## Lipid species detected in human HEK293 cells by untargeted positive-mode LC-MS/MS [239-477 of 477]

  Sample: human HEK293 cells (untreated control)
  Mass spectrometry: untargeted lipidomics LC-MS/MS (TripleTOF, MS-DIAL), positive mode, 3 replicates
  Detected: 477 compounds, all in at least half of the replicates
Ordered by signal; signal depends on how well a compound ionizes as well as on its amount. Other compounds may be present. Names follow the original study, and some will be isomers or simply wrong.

239. TG 16:0_16:0_18:0
240. PE O-40:10
241. SM 42:3;O2
242. DG 14:0_16:1
243. PE P-16:0/18:2
244. LPE O-18:1
245. PE 34:1
246. TG 16:0_18:1_22:5
247. PE P-18:0/20:3
248. TG 16:0_17:0_18:1
249. PS 38:3
250. DG 20:0_18:1
251. Cer 18:1;O2/23:0
252. TG O-16:0_18:1_20:1
253. PC O-42:7
254. CAR 16:0
255. CE 18:2
256. Sphingosine
257. SM 32:1;O2
258. PC O-34:5
259. PS 19:2_19:2
260. TG O-16:0_14:0_16:0
261. DG O-17:0/18:1
262. HexCer 18:1;O2/22:0
263. LPC O-16:1
264. DG O-24:0/16:0
265. TG 16:0_17:1_18:1
266. DG O-24:1/18:1
267. PC O-29:0
268. TG 15:0_16:1_18:1
269. PC 36:4
270. PC 42:1
271. PC 38:6
272. TG 16:0_18:1_19:1
273. DG O-19:0/16:0
274. PC 38:4
275. TG 17:0_16:1_18:1
276. CE 20:4
277. PC O-44:6
278. TG 18:1_18:1_20:1
279. TG 16:1_18:1_18:2
280. TG O-20:0_16:0_18:1
281. DG 16:0_17:0
282. PC 52:7
283. BMP 18:1_18:1
284. PC O-35:0
285. LPE 16:0
286. Hex2Cer 18:1;O2/24:0
287. PE P-18:0/22:3
288. CE 16:1
289. PI 38:6
290. DG 16:0_24:1
291. PC O-42:6
292. PI 32:2
293. PI 37:3
294. DG 16:0_17:1
295. TG O-22:1_16:0_18:1
296. PC 18:1_24:6
297. PC 40:4
298. SM 34:2;O2
299. DG O-16:0/22:4
300. PE P-24:1/18:1
301. DG 14:0_14:0
302. PI 36:5
303. LPC 18:2
304. TG 14:0_14:0_16:0
305. DG 18:0_22:2
306. LPC O-24:1
307. PC O-41:1
308. PC 44:2
309. CE 20:5
310. PE P-18:0/22:4
311. PE 40:6
312. PS 36:2
313. PC O-37:2
314. TG 17:1_18:1_18:1
315. TG 18:1_18:1_18:2
316. LPC 22:6
317. TG 16:1_18:1_20:2
318. TG 16:0_18:1_22:6
319. PC 54:7
320. DG 18:1_18:2
321. PE P-18:0/24:6
322. PE 40:1
323. LPE O-18:2
324. TG 14:1_16:1_18:1
325. PE P-16:0/20:2
326. LPC 15:0
327. PC 37:3
328. DG 15:0_16:0
329. PI 40:6
330. DG 16:1_16:1
331. PC 38:7
332. PS 42:6
333. LPC 20:1
334. PE O-16:0/20:1
335. DG O-16:1_16:0
336. DG O-26:1/16:0
337. LPC 17:1
338. CAR 14:0
339. PC 40:6
340. DG O-18:1_16:1
341. PE 42:1
342. TG 14:0_16:0_17:0
343. PE 38:3
344. LPC 20:4
345. DG 18:1_24:1
346. PC 42:6
347. PC 42:8
348. TG 16:1_18:1_20:3
349. GM3 18:1;O2/16:0
350. DG 15:0_18:1
351. PC 26:0
352. PE P-16:0/18:3
353. TG 14:0_14:1_18:1
354. SM 36:1;O2
355. TG 16:0_16:0_17:0
356. PE P-17:0/22:1
357. Cer 18:1;O2/18:0
358. LPC O-20:1
359. PC O-42:5
360. Cer 18:2;O2/24:1
361. PC 50:7
362. PC O-44:7
363. TG O-20:0_16:0_16:0
364. PE P-18:1/22:3
365. TG O-14:0_16:0_16:0
366. TG 16:0_16:1_20:4
367. PE 48:12
368. CE 22:6
369. TG O-22:5_16:0_16:0
370. TG O-20:4_18:1_18:1
371. SM 40:3;O3
372. TG 15:0_16:0_16:1
373. PC 44:3
374. TG 18:1_18:1_20:2
375. TG 16:1_17:1_18:1
376. TG O-16:0_18:1_22:5
377. PI 40:5
378. TG 14:0_16:1_16:1
379. NAE 22:4
380. DG 17:1_18:1
381. DG 17:0_18:1
382. LPC 17:0
383. PC 37:1
384. TG O-16:0_16:0_22:5
385. PC O-44:3
386. PC 39:7
387. TG 16:0_18:1_24:6
388. CE 18:3
389. PC O-46:5
390. TG 16:0_18:0_20:1
391. TG 16:0_20:0_18:1
392. PE 20:0_18:1
393. TG 12:0_16:0_16:1
394. PE P-17:0/18:1
395. PS 24:0_18:1
396. PC 44:1
397. DG 16:0_22:6
398. TG O-16:0_18:1_22:2
399. PE 30:1
400. PC 40:0
401. TG 14:0_15:0_18:1
402. CE 16:0
403. TG O-18:1_16:1_18:1
404. Cer 18:1;O2/14:0
405. LPC 28:1
406. PI 34:3
407. PS 38:0
408. LPC O-22:0
409. PS 38:5
410. TG O-16:0_16:0_22:6
411. TG 16:0_18:1_22:1
412. DG 18:0_20:4
413. TG 16:0_16:1_22:5
414. BMP 22:6_22:6
415. PS 40:7
416. PS 42:2
417. LPE 16:1
418. TG 16:0_18:1_20:5
419. TG O-16:0_16:1_16:1
420. TG 18:0_18:1_20:1
421. LPC 15:1
422. LPC 22:5
423. SM 32:2;O2
424. MG 26:4
425. PI 30:1
426. PC O-46:6
427. PC 27:0
428. DG O-18:1_15:0
429. PI 40:3
430. LPE 20:4
431. TG 14:0_16:0_14:1
432. TG O-22:1_16:0_18:0
433. DG 16:0_24:0
434. TG O-14:1_16:0_16:0
435. DG O-15:0/16:0
436. LPC 20:5
437. TG 18:0_18:1_20:3
438. PE P-18:1/22:2
439. DG 18:1_22:6
440. LPC O-24:0
441. PE P-18:0/16:0
442. PC 44:4
443. LPC O-20:0
444. PC 42:3
445. DG 16:0_20:4
446. LPE 22:6
447. TG O-16:0_14:0_16:1
448. DG 18:1_22:2
449. SM 44:1;O2
450. TG O-18:1_16:0_20:2
451. HexCer 17:2;O3/24:0;O
452. CE 20:3
453. CAR 18:1
454. TG O-16:0_22:0_18:1
455. TG O-22:3_16:0_16:0
456. PC 46:2
457. LPC 19:0
458. LPC O-22:1
459. TG O-16:0_20:1_22:1
460. TG O-18:0_16:0_22:1
461. PE P-16:0/16:0
462. LPE 24:0
463. CAR 16:1
464. LPC 20:2
465. NAE 20:4
466. PC O-48:7
467. LPE 24:1
468. PC O-46:4
469. TG 18:1_18:1_22:6
470. DG 14:0_14:1
471. DG 18:1_26:1
472. CE 17:1
473. TG 16:1_16:1_18:2
474. TG 14:0_16:1_17:1
475. PC O-46:11
476. PC 48:2
477. PI 40:4